== ATP synthase subunit beta, chloroplastic (atpB), Triticum aestivum ==

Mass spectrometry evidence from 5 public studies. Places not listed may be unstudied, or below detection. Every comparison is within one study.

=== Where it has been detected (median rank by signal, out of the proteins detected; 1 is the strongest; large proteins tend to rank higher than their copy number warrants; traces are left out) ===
- leaf — rank 46 of 2100 (2 studies, 26 to 67)
- root — rank 260 of 6100 (1 study)
- aleurone — rank 160 of 810 (1 study)

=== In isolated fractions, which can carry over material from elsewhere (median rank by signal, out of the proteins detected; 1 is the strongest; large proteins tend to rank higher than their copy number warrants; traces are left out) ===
- leaf, chloroplasts — rank 1 of 550 (1 study)

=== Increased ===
- drought (20% PEG-6000, 8 days) vs control [leaves of hydroponically grown wheat seedlings (cultivar Leningradskaya 6)]: 1.3-fold (n=3)